# Os03g0158200 (DEAD-box ATP-dependent RNA helicase 38), Oryza sativa

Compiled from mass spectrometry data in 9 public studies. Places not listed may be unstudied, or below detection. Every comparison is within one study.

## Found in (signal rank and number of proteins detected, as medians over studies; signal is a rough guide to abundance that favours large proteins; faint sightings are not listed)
seed: no. 820 of 6000 (1 study)
leaf: no. 1000 of 6800 (6 studies, 690 to 2700)
seedling: no. 900 of 4200 (1 study)
shoot (Oryza sativa with Rhizoctonia solani): no. 980 of 4300 (1 study)
shoot: no. 1100 of 4300 (1 study)
leaf (Oryza sativa with Magnaporthe oryzae): no. 980 of 2300 (1 study)
anther: no. 1100 of 2000 (1 study)